Title: Sugar phosphate transporter domain-containing protein (C29H12.2) in Caenorhabditis elegans

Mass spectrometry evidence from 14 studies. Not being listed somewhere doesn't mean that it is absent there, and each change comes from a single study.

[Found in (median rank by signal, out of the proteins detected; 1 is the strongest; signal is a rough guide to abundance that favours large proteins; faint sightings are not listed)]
- L4 larva [#920 of 6000 (1 study)]
- whole body [#1300 of 5200 (5 studies, 630 to 2700)]
- whole animal [#1600 of 5500 (2 studies, 1500 to 1600)]
- intestine [#1200 of 2100 (1 study)]
- whole organism [#2100 of 5200 (2 studies, 1600 to 2600)]
- larva [#1700 of 3300 (1 study)]
- dauer larva [#1700 of 3100 (1 study)]
- young adult [#3400 of 5400 (1 study)]

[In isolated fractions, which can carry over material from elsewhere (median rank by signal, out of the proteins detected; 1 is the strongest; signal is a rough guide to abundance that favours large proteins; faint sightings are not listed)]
- L4 larva, mitochondria [#210 of 5900 (1 study)]

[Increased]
- day 6 vs day 0, wild type [insoluble protein aggregates from Caenorhabditis elegans]: 1.5x (n=3)
- day 15 vs day 1 of adulthood, wild type [whole adult C. elegans worms]: 2.2x (n=4)

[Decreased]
- UV-B (60 mJ/cm2, 6 h) vs mock treatment [whole L1 larvae of Caenorhabditis elegans (wild type N2)]: 1.8x (n=5)
- UV-B (60 mJ/cm2, 6 h) vs mock treatment [whole L1 larvae of Caenorhabditis elegans lin-52(n771) mutants]: 2.3x (n=5)

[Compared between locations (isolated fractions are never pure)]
- gonad vs intestine, single-worm tissue [Caenorhabditis elegans]: 8.7x lower (n=6)